SUMF1 Sulfatase modifying factor 1 in Sus scrofa

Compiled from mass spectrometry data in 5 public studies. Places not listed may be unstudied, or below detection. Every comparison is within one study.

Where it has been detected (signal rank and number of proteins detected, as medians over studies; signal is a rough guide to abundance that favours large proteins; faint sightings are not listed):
• granulosa cells  #1700 of 4300 (1 study)
• pancreatic ductal organoids  #2700 of 8300 (1 study)
• IPEC-J2 cells (Sus scrofa with Salmonella enterica)  #1400 of 2100 (1 study)
• anterior pituitary cells  #2700 of 6400 (1 study)
• liver  #3800 of 5600 (1 study)